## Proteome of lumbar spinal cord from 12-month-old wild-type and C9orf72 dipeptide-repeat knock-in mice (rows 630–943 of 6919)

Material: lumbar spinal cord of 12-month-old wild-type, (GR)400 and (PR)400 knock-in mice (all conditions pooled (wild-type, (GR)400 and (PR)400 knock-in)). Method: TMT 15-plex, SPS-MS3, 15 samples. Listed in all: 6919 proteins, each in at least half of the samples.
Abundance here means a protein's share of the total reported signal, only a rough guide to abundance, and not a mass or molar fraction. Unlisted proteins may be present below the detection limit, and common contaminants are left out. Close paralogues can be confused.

| rank | gene | protein | share (%) |
| --- | --- | --- | --- |
| 630 | Cul2 | Cullin-2 | 0.029 |
| 631 | Cit | Citron Rho-interacting kinase | 0.029 |
| 632 | Sparcl1 | SPARC-like protein 1 | 0.029 |
| 633 | Ubr4 | E3 ubiquitin-protein ligase UBR4 | 0.029 |
| 634 | Dync1i1 | Cytoplasmic dynein 1 intermediate chain 1 | 0.029 |
| 635 | Ddx3x/D1Pas1 | ATP-dependent RNA helicase DDX3X | 0.029 |
| 636 | Ddx1 | ATP-dependent RNA helicase DDX1 | 0.029 |
| 637 | Rps19 | Small ribosomal subunit protein eS19 | 0.029 |
| 638 | Psmc6 | 26S proteasome regulatory subunit 10B | 0.028 |
| 639 | Nrxn3 | Neurexin-3 | 0.028 |
| 640 | Bcan | Brevican core protein | 0.028 |
| 641 | Cbr1 | Carbonyl reductase [NADPH] 1 | 0.028 |
| 642 | Slc6a11 | Sodium- and chloride-dependent GABA transporter 3 | 0.028 |
| 643 | Pgm2l1 | Glucose 1,6-bisphosphate synthase | 0.028 |
| 644 | Svip | Small VCP/p97-interacting protein | 0.028 |
| 645 | Serpinb6 | Serpin B6 | 0.028 |
| 646 | Gars1 | Glycine--tRNA ligase | 0.028 |
| 647 | Cadm4 | Cell adhesion molecule 4 | 0.028 |
| 648 | Atp1b2 | Sodium/potassium-transporting ATPase subunit beta-2 | 0.028 |
| 649 | Ppif | Peptidyl-prolyl cis-trans isomerase F, mitochondrial | 0.028 |
| 650 | Anxa7 | Annexin A7 | 0.028 |
| 651 | Gprin1 | G protein-regulated inducer of neurite outgrowth 1 | 0.028 |
| 652 | Sv2a | Synaptic vesicle glycoprotein 2A | 0.028 |
| 653 | Esd | S-formylglutathione hydrolase | 0.028 |
| 654 | Idh2 | Isocitrate dehydrogenase [NADP], mitochondrial | 0.028 |
| 655 | Ahsa1 | Activator of 90 kDa heat shock protein ATPase homolog 1 | 0.028 |
| 656 | Cnn3 | Calponin-3 | 0.028 |
| 657 | Palm | Paralemmin-1 | 0.028 |
| 658 | Nf1 | Neurofibromin | 0.028 |
| 659 | C3 | Complement C3 | 0.028 |
| 660 | Iars2 | Isoleucine--tRNA ligase, mitochondrial | 0.028 |
| 661 | Cdc42 | Cell division control protein 42 homolog | 0.028 |
| 662 | Itgb4 | Integrin beta-4 | 0.027 |
| 663 | Ndufa6 | NADH dehydrogenase [ubiquinone] 1 alpha subcomplex subunit 6 | 0.027 |
| 664 | Pak3 | Serine/threonine-protein kinase PAK 3 | 0.027 |
| 665 | Fkbp4 | Peptidyl-prolyl cis-trans isomerase FKBP4 | 0.027 |
| 666 | Myef2 | Myelin expression factor 2 | 0.027 |
| 667 | Cox5a | Cytochrome c oxidase subunit 5A, mitochondrial | 0.027 |
| 668 | Anln | Anillin | 0.027 |
| 669 | Vps35 | Vacuolar protein sorting-associated protein 35 | 0.027 |
| 670 | Aak1 | AP2-associated protein kinase 1 | 0.027 |
| 671 | Nme2 | Nucleoside diphosphate kinase B | 0.027 |
| 672 | Vwa8 | von Willebrand factor A domain-containing protein 8 | 0.027 |
| 673 | Lcp1 | Plastin-2 | 0.027 |
| 674 | Tars1 | Threonine--tRNA ligase 1, cytoplasmic | 0.027 |
| 675 | Slc25a25 | Mitochondrial adenyl nucleotide antiporter SLC25A25 | 0.027 |
| 676 | Fech | Ferrochelatase, mitochondrial | 0.027 |
| 677 | Ppm1a | Protein phosphatase 1A | 0.027 |
| 678 | Matr3 | Matrin-3 | 0.027 |
| 679 | Txnl1 | Thioredoxin-like protein 1 | 0.027 |
| 680 | Por | NADPH--cytochrome P450 reductase | 0.026 |
| 681 | Ehd3 | EH domain-containing protein 3 | 0.026 |
| 682 | Dag1 | Dystroglycan 1 | 0.026 |
| 683 | Ndufb4 | NADH dehydrogenase [ubiquinone] 1 beta subcomplex subunit 4 | 0.026 |
| 684 | RTRAF | RNA transcription, translation and transport factor protein | 0.026 |
| 685 | Crkl | Crk-like protein | 0.026 |
| 686 | Apoa1 | Apolipoprotein A-I | 0.026 |
| 687 | Prep | Prolyl endopeptidase | 0.026 |
| 688 | Psmb1 | Proteasome subunit beta type-1 | 0.026 |
| 689 | Cd9 | CD9 antigen | 0.026 |
| 690 | Hyou1 | Hypoxia up-regulated protein 1 | 0.026 |
| 691 | Psmd11 | 26S proteasome non-ATPase regulatory subunit 11 | 0.026 |
| 692 | Myh11 | Myosin-11 | 0.026 |
| 693 | Cyb5r3 | NADH-cytochrome b5 reductase 3 | 0.026 |
| 694 | Cab39 | Calcium-binding protein 39 | 0.026 |
| 695 | Cast | Calpastatin | 0.026 |
| 696 | Map7d1 | MAP7 domain-containing protein 1 | 0.026 |
| 697 | H1-4 | Histone H1.4 | 0.026 |
| 698 | Hsd17b4 | Peroxisomal multifunctional enzyme type 2 | 0.026 |
| 699 | Col6a2 | Collagen alpha-2(VI) chain | 0.026 |
| 700 | Khsrp | Far upstream element-binding protein 2 | 0.026 |
| 701 | Hnrnpk | Heterogeneous nuclear ribonucleoprotein K | 0.026 |
| 702 | Alcam | CD166 antigen | 0.026 |
| 703 | Ppid | Peptidyl-prolyl cis-trans isomerase D | 0.026 |
| 704 | Erlin2 | Erlin-2 | 0.026 |
| 705 | Dpp6 | A-type potassium channel modulatory protein DPP6 | 0.026 |
| 706 | Gad1 | Glutamate decarboxylase 1 | 0.026 |
| 707 | Aspa | Aspartoacylase | 0.025 |
| 708 | Ddx5 | Probable ATP-dependent RNA helicase DDX5 | 0.025 |
| 709 | Uso1 | General vesicular transport factor p115 | 0.025 |
| 710 | Vars1 | Valine--tRNA ligase | 0.025 |
| 711 | Ganab | Neutral alpha-glucosidase AB | 0.025 |
| 712 | Dtd1 | D-aminoacyl-tRNA deacylase 1 | 0.025 |
| 713 | Rpl7a | Large ribosomal subunit protein eL8 | 0.025 |
| 714 | Septin11 | Septin-11 | 0.025 |
| 715 | Atp2b1 | Plasma membrane calcium-transporting ATPase 1 | 0.025 |
| 716 | Dctn4 | Dynactin subunit 4 | 0.025 |
| 717 | Rab5c | Ras-related protein Rab-5C | 0.025 |
| 718 | Ppp2ca | Serine/threonine-protein phosphatase 2A catalytic subunit alpha isoform | 0.025 |
| 719 | Add2 | Beta-adducin | 0.025 |
| 720 | Clic4 | Chloride intracellular channel protein 4 | 0.025 |
| 721 | Slc25a18 | Mitochondrial glutamate carrier 2 | 0.025 |
| 722 | Ndufv2 | NADH dehydrogenase [ubiquinone] flavoprotein 2, mitochondrial | 0.025 |
| 723 | Actc1/Acta1 | Actin, alpha cardiac muscle 1 | 0.025 |
| 724 | Rbmxl1 | RNA binding motif protein, X-linked-like-1 | 0.025 |
| 725 | Mtap | S-methyl-5'-thioadenosine phosphorylase | 0.025 |
| 726 | Rps8 | Small ribosomal subunit protein eS8 | 0.025 |
| 727 | Atp5if1 | ATPase inhibitor, mitochondrial | 0.025 |
| 728 | Gng12 | Guanine nucleotide-binding protein G(I)/G(S)/G(O) subunit gamma-12 | 0.025 |
| 729 | Clasp1 | CLIP-associating protein 1 | 0.025 |
| 730 | S100a6 | Protein S100-A6 | 0.025 |
| 731 | Ndufa7 | NADH dehydrogenase [ubiquinone] 1 alpha subcomplex subunit 7 | 0.025 |
| 732 | Hdhd2 | Haloacid dehalogenase-like hydrolase domain-containing protein 2 | 0.025 |
| 733 | Tpr | Nucleoprotein TPR | 0.025 |
| 734 | Nrcam | Neuronal cell adhesion molecule | 0.025 |
| 735 | Mthfd1l | Monofunctional C1-tetrahydrofolate synthase, mitochondrial | 0.025 |
| 736 | Cnbp | CCHC-type zinc finger nucleic acid binding protein | 0.025 |
| 737 | Rab18 | Ras-related protein Rab-18 | 0.025 |
| 738 | Ctnna2 | Catenin alpha-2 | 0.025 |
| 739 | Plcb1 | 1-phosphatidylinositol 4,5-bisphosphate phosphodiesterase beta-1 | 0.025 |
| 740 | Csde1 | Cold shock domain-containing protein E1 | 0.025 |
| 741 | Psmd4 | 26S proteasome non-ATPase regulatory subunit 4 | 0.025 |
| 742 | Septin9 | Septin-9 | 0.025 |
| 743 | Hnrnpl | Heterogeneous nuclear ribonucleoprotein L | 0.024 |
| 744 | Tpm1 | Tropomyosin alpha-1 chain | 0.024 |
| 745 | Ndufb10 | NADH dehydrogenase [ubiquinone] 1 beta subcomplex subunit 10 | 0.024 |
| 746 | Cul1 | Cullin-1 | 0.024 |
| 747 | Rida | 2-iminobutanoate/2-iminopropanoate deaminase | 0.024 |
| 748 | Xpnpep1 | Xaa-Pro aminopeptidase 1 | 0.024 |
| 749 | Dbn1 | Drebrin | 0.024 |
| 750 | Afg3l2 | Mitochondrial inner membrane m-AAA protease component AFG3L2 | 0.024 |
| 751 | Mt3 | Metallothionein-3 | 0.024 |
| 752 | Lta4h | Leukotriene A-4 hydrolase | 0.024 |
| 753 | Csnk2a1 | Casein kinase II subunit alpha | 0.024 |
| 754 | Ddx17 | Probable ATP-dependent RNA helicase DDX17 | 0.024 |
| 755 | Cdc42bpa | Serine/threonine-protein kinase MRCK alpha | 0.024 |
| 756 | Cadm3 | Cell adhesion molecule 3 | 0.024 |
| 757 | Mtcl3 | Microtubule cross-linking factor 3 | 0.024 |
| 758 | Psmd2 | 26S proteasome non-ATPase regulatory subunit 2 | 0.024 |
| 759 | Pi4ka | Phosphatidylinositol 4-kinase alpha | 0.024 |
| 760 | Pcca | Propionyl-CoA carboxylase alpha chain, mitochondrial | 0.024 |
| 761 | H3-5/H3-3a | Histone H3.3C | 0.024 |
| 762 | Rps5 | Small ribosomal subunit protein uS7 | 0.024 |
| 763 | Acadvl | Very long-chain specific acyl-CoA dehydrogenase, mitochondrial | 0.024 |
| 764 | Ppp2r2a | Serine/threonine-protein phosphatase 2A 55 kDa regulatory subunit B alpha isoform | 0.024 |
| 765 | Ermn | Ermin | 0.024 |
| 766 | Trim2 | Tripartite motif-containing protein 2 | 0.024 |
| 767 | Rps2 | Small ribosomal subunit protein uS5 | 0.023 |
| 768 | Hprt1 | Hypoxanthine-guanine phosphoribosyltransferase | 0.023 |
| 769 | Myl6 | Myosin light polypeptide 6 | 0.023 |
| 770 | Ubfd1 | Ubiquitin domain-containing protein UBFD1 | 0.023 |
| 771 | Plxna4 | Plexin-A4 | 0.023 |
| 772 | Lgals1 | Galectin-1 | 0.023 |
| 773 | Arcn1 | Coatomer subunit delta | 0.023 |
| 774 | Ppp5c | Serine/threonine-protein phosphatase 5 | 0.023 |
| 775 | Psmd1 | 26S proteasome non-ATPase regulatory subunit 1 | 0.023 |
| 776 | Hspa1a | Heat shock 70 kDa protein 1A | 0.023 |
| 777 | Rps4x | Small ribosomal subunit protein eS4 | 0.023 |
| 778 | Cops2 | COP9 signalosome complex subunit 2 | 0.023 |
| 779 | Capns1 | Calpain small subunit 1 | 0.023 |
| 780 | Cat | Catalase | 0.023 |
| 781 | Txn | Thioredoxin | 0.023 |
| 782 | Gja1 | Gap junction alpha-1 protein | 0.023 |
| 783 | Ppfia3 | Liprin-alpha-3 | 0.023 |
| 784 | Ephx1 | Epoxide hydrolase 1 | 0.023 |
| 785 | Arf3/Arf1/Arf2 | ADP-ribosylation factor 3 | 0.023 |
| 786 | Dock9 | Dedicator of cytokinesis protein 9 | 0.023 |
| 787 | Ndufs8 | NADH dehydrogenase [ubiquinone] iron-sulfur protein 8, mitochondrial | 0.023 |
| 788 | Rps24 | Small ribosomal subunit protein eS24 | 0.023 |
| 789 | Coro1b | Coronin-1B | 0.023 |
| 790 | Dctn5 | Dynactin subunit 5 | 0.023 |
| 791 | Hip1r | Huntingtin-interacting protein 1-related protein | 0.023 |
| 792 | Actr2 | Actin-related protein 2 | 0.023 |
| 793 | Gstm5 | Glutathione S-transferase Mu 5 | 0.023 |
| 794 | Pafah1b1 | Platelet-activating factor acetylhydrolase IB subunit beta | 0.023 |
| 795 | Cul5 | Cullin-5 | 0.023 |
| 796 | Ncam2 | Neural cell adhesion molecule 2 | 0.023 |
| 797 | Gspt1 | Eukaryotic peptide chain release factor GTP-binding subunit ERF3A | 0.023 |
| 798 | Pitrm1 | Presequence protease, mitochondrial | 0.023 |
| 799 | Rpl13a | Large ribosomal subunit protein uL13 | 0.023 |
| 800 | Ndufs6 | NADH dehydrogenase [ubiquinone] iron-sulfur protein 6, mitochondrial | 0.023 |
| 801 | Tjp1 | Tight junction protein 1 | 0.023 |
| 802 | Camk2d | Calcium/calmodulin-dependent protein kinase type II subunit delta | 0.023 |
| 803 | Gss | Glutathione synthetase | 0.023 |
| 804 | Apoe | Apolipoprotein E | 0.023 |
| 805 | Maob | Amine oxidase [flavin-containing] B | 0.022 |
| 806 | Avil | Advillin | 0.022 |
| 807 | Oat | Ornithine aminotransferase, mitochondrial | 0.022 |
| 808 | Gnpda2 | Glucosamine-6-phosphate deaminase 2 | 0.022 |
| 809 | Mpi | Mannose-6-phosphate isomerase | 0.022 |
| 810 | Crat | Carnitine O-acetyltransferase | 0.022 |
| 811 | Negr1 | Neuronal growth regulator 1 | 0.022 |
| 812 | Rpl3 | Large ribosomal subunit protein uL3 | 0.022 |
| 813 | Aldh3a2 | Aldehyde dehydrogenase family 3 member A2 | 0.022 |
| 814 | Psmc4 | 26S proteasome regulatory subunit 6B | 0.022 |
| 815 | Sorbs1 | Sorbin and SH3 domain-containing protein 1 | 0.022 |
| 816 | Ctnna3 | Catenin alpha-3 | 0.022 |
| 817 | Scp2 | Sterol carrier protein 2 | 0.022 |
| 818 | Scrn1 | Secernin-1 | 0.022 |
| 819 | Myo6 | Unconventional myosin-VI | 0.022 |
| 820 | Esyt1 | Extended synaptotagmin-1 | 0.022 |
| 821 | Sccpdh | Saccharopine dehydrogenase-like oxidoreductase | 0.022 |
| 822 | Mpp1 | 55 kDa erythrocyte membrane protein | 0.022 |
| 823 | Rab1a | Ras-related protein Rab-1A | 0.022 |
| 824 | Nptn | Neuroplastin | 0.022 |
| 825 | Itga6 | Integrin alpha-6 | 0.022 |
| 826 | Fmnl2 | Formin-like protein 2 | 0.022 |
| 827 | Naa15 | N-alpha-acetyltransferase 15, NatA auxiliary subunit | 0.022 |
| 828 | Rack1 | Small ribosomal subunit protein RACK1 | 0.022 |
| 829 | Ide | Insulin-degrading enzyme | 0.022 |
| 830 | Hdlbp | Vigilin | 0.022 |
| 831 | Lars1 | Leucine--tRNA ligase, cytoplasmic | 0.022 |
| 832 | Ndufb11 | NADH dehydrogenase [ubiquinone] 1 beta subcomplex subunit 11, mitochondrial | 0.022 |
| 833 | Rpl15 | Large ribosomal subunit protein eL15 | 0.022 |
| 834 | Dync1li1 | Cytoplasmic dynein 1 light intermediate chain 1 | 0.022 |
| 835 | Ppme1 | Protein phosphatase methylesterase 1 | 0.022 |
| 836 | Osbpl6 | Oxysterol-binding protein-related protein 6 | 0.021 |
| 837 | Pgd | 6-phosphogluconate dehydrogenase, decarboxylating | 0.021 |
| 838 | Ap3d1 | AP-3 complex subunit delta-1 | 0.021 |
| 839 | Rab14 | Ras-related protein Rab-14 | 0.021 |
| 840 | Atp8a1 | Phospholipid-transporting ATPase IA | 0.021 |
| 841 | Bgn | Biglycan | 0.021 |
| 842 | Eci2 | Enoyl-CoA delta isomerase 2 | 0.021 |
| 843 | Ak3 | GTP:AMP phosphotransferase AK3, mitochondrial | 0.021 |
| 844 | Abhd12 | Lysophosphatidylserine lipase ABHD12 | 0.021 |
| 845 | Agrn | Agrin | 0.021 |
| 846 | Psmc2 | 26S proteasome regulatory subunit 7 | 0.021 |
| 847 | Nap1l1 | Nucleosome assembly protein 1-like 1 | 0.021 |
| 848 | Sh3glb2 | Endophilin-B2 | 0.021 |
| 849 | Uchl3/Uchl4 | Ubiquitin carboxyl-terminal hydrolase isozyme L3 | 0.021 |
| 850 | Sugt1 | Protein SGT1 homolog | 0.021 |
| 851 | Pmp2 | Myelin P2 protein | 0.021 |
| 852 | Klc1 | Kinesin light chain 1 | 0.021 |
| 853 | Glg1 | Golgi apparatus protein 1 | 0.021 |
| 854 | Tfam | Transcription factor A, mitochondrial | 0.021 |
| 855 | Arfgef2 | Brefeldin A-inhibited guanine nucleotide-exchange protein 2 | 0.021 |
| 856 | Hepacam | Hepatic and glial cell adhesion molecule | 0.021 |
| 857 | Hnrnpa1 | Heterogeneous nuclear ribonucleoprotein A1 | 0.021 |
| 858 | Fbn1 | Fibrillin-1 | 0.021 |
| 859 | Rpl30 | Large ribosomal subunit protein eL30 | 0.021 |
| 860 | Psmc1 | 26S proteasome regulatory subunit 4 | 0.021 |
| 861 | Rpl7 | Large ribosomal subunit protein uL30 | 0.021 |
| 862 | Snx1 | Sorting nexin-1 | 0.021 |
| 863 | Ptges3 | Prostaglandin E synthase 3 | 0.021 |
| 864 | Arhgap35 | Rho GTPase-activating protein 35 | 0.021 |
| 865 | Dlg1 | Disks large homolog 1 | 0.021 |
| 866 | Psma2 | Proteasome subunit alpha type-2 | 0.021 |
| 867 | Atl1 | Atlastin-1 | 0.021 |
| 868 | Rps7 | Small ribosomal subunit protein eS7 | 0.021 |
| 869 | Rab3gap1 | Rab3 GTPase-activating protein catalytic subunit | 0.021 |
| 870 | Capzb | F-actin-capping protein subunit beta | 0.021 |
| 871 | Susd2 | Sushi domain-containing protein 2 | 0.021 |
| 872 | Rpl38 | Large ribosomal subunit protein eL38 | 0.021 |
| 873 | Sorbs2 | Sorbin and SH3 domain-containing protein 2 | 0.021 |
| 874 | Rsu1 | Ras suppressor protein 1 | 0.021 |
| 875 | Spag9 | C-Jun-amino-terminal kinase-interacting protein 4 | 0.021 |
| 876 | Rps26 | Small ribosomal subunit protein eS26 | 0.021 |
| 877 | Rps13 | Small ribosomal subunit protein uS15 | 0.021 |
| 878 | Dnajc6 | Auxilin | 0.02 |
| 879 | Mtor | Serine/threonine-protein kinase mTOR | 0.02 |
| 880 | Dlg4 | Disks large homolog 4 | 0.02 |
| 881 | Rpl6 | Large ribosomal subunit protein eL6 | 0.02 |
| 882 | Eps15l1 | Epidermal growth factor receptor substrate 15-like 1 | 0.02 |
| 883 | Clybl | Citramalyl-CoA lyase, mitochondrial | 0.02 |
| 884 | Dnaja1 | DnaJ homolog subfamily A member 1 | 0.02 |
| 885 | Metap2 | Methionine aminopeptidase 2 | 0.02 |
| 886 | Tpd52 | Tumor protein D52 | 0.02 |
| 887 | Acy1 | Aminoacylase-1 | 0.02 |
| 888 | Pdhx | Pyruvate dehydrogenase protein X component, mitochondrial | 0.02 |
| 889 | Psma1 | Proteasome subunit alpha type-1 | 0.02 |
| 890 | Kpnb1 | Importin subunit beta-1 | 0.02 |
| 891 | Numa1 | Nuclear mitotic apparatus protein 1 | 0.02 |
| 892 | Srcin1 | SRC kinase signaling inhibitor 1 | 0.02 |
| 893 | Ruvbl1 | RuvB-like 1 | 0.02 |
| 894 | Psmb6 | Proteasome subunit beta type-6 | 0.02 |
| 895 | Acat2 | Acetyl-CoA acetyltransferase, cytosolic | 0.02 |
| 896 | Prps1 | Ribose-phosphate pyrophosphokinase 1 | 0.02 |
| 897 | Cp | Ceruloplasmin | 0.02 |
| 898 | Rpl32 | Large ribosomal subunit protein eL32 | 0.02 |
| 899 | Huwe1 | E3 ubiquitin-protein ligase HUWE1 | 0.02 |
| 900 | Suclg2 | Succinate--CoA ligase [GDP-forming] subunit beta, mitochondrial | 0.02 |
| 901 | Dip2b | Disco-interacting protein 2 homolog B | 0.02 |
| 902 | Htt | Huntingtin | 0.02 |
| 903 | Col1a1 | Collagen alpha-1(I) chain | 0.02 |
| 904 | Dpp3 | Dipeptidyl peptidase 3 | 0.02 |
| 905 | Map6d1 | MAP6 domain-containing protein 1 | 0.02 |
| 906 | Samm50 | Sorting and assembly machinery component 50 homolog | 0.02 |
| 907 | Gak | Cyclin-G-associated kinase | 0.02 |
| 908 | Pcbp2 | Poly(rC)-binding protein 2 | 0.02 |
| 909 | Hgs | Hepatocyte growth factor-regulated tyrosine kinase substrate | 0.02 |
| 910 | Lrrc59 | Leucine-rich repeat-containing protein 59 | 0.02 |
| 911 | Pip4k2a | Phosphatidylinositol 5-phosphate 4-kinase type-2 alpha | 0.02 |
| 912 | Eif3a | Eukaryotic translation initiation factor 3 subunit A | 0.02 |
| 913 | Cmpk1 | UMP-CMP kinase | 0.02 |
| 914 | Sirpa | Tyrosine-protein phosphatase non-receptor type substrate 1 | 0.019 |
| 915 | Rpl5 | Large ribosomal subunit protein uL18 | 0.019 |
| 916 | Kiaa0513 | Uncharacterized protein KIAA0513 | 0.019 |
| 917 | Rab3gap2 | Rab3 GTPase-activating protein non-catalytic subunit | 0.019 |
| 918 | Gstm7 | Glutathione S-transferase Mu 7 | 0.019 |
| 919 | Nipsnap1 | Protein NipSnap homolog 1 | 0.019 |
| 920 | Rab6a | Ras-related protein Rab-6A | 0.019 |
| 921 | Acot9/Acot10 | Acyl-coenzyme A thioesterase 9, mitochondrial | 0.019 |
| 922 | Cops5 | COP9 signalosome complex subunit 5 | 0.019 |
| 923 | Ctnnd1 | Catenin delta-1 | 0.019 |
| 924 | Skt | Sickle tail protein | 0.019 |
| 925 | Dgke | Diacylglycerol kinase epsilon | 0.019 |
| 926 | Gsta4 | Glutathione S-transferase A4 | 0.019 |
| 927 | Prkar1a | cAMP-dependent protein kinase type I-alpha regulatory subunit | 0.019 |
| 928 | Gps1 | COP9 signalosome complex subunit 1 | 0.019 |
| 929 | Fkbp3 | Peptidyl-prolyl cis-trans isomerase FKBP3 | 0.019 |
| 930 | Col4a2 | Collagen alpha-2(IV) chain | 0.019 |
| 931 | Acaca | Acetyl-CoA carboxylase 1 | 0.019 |
| 932 | Uba2 | SUMO-activating enzyme subunit 2 | 0.019 |
| 933 | Ampd2 | AMP deaminase 2 | 0.019 |
| 934 | Xpo1 | Exportin-1 | 0.019 |
| 935 | Srgap3 | SLIT-ROBO Rho GTPase-activating protein 3 | 0.019 |
| 936 | Eif3c | Eukaryotic translation initiation factor 3 subunit C | 0.019 |
| 937 | Sfxn3 | Sideroflexin-3 | 0.019 |
| 938 | Cmbl | Carboxymethylenebutenolidase homolog | 0.019 |
| 939 | Ptprd | Receptor-type tyrosine-protein phosphatase delta | 0.019 |
| 940 | Rplp1 | Large ribosomal subunit protein P1 | 0.019 |
| 941 | Cbx3 | Chromobox protein homolog 3 | 0.019 |
| 942 | Q91V76 | Ester hydrolase C11orf54 homolog | 0.019 |
| 943 | Rabggta | Geranylgeranyl transferase type-2 subunit alpha | 0.019 |